**XP_001925115.3 – inorganic pyrophosphatase in Sus scrofa**

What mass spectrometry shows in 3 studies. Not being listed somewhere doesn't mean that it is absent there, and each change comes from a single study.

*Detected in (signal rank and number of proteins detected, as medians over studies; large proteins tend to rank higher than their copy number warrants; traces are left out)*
skeletal muscle	rank 530 of 1800 (2 studies, 520 to 540)
skeletal muscle (thigh)	rank 570 of 1700 (1 study)
skeletal muscle (upper arm)	rank 550 of 1600 (1 study)
triceps brachii muscle	rank 490 of 950 (1 study)
muscle satellite cells	rank 1000 of 2700 (1 study)
heart	rank 880 of 1700 (1 study)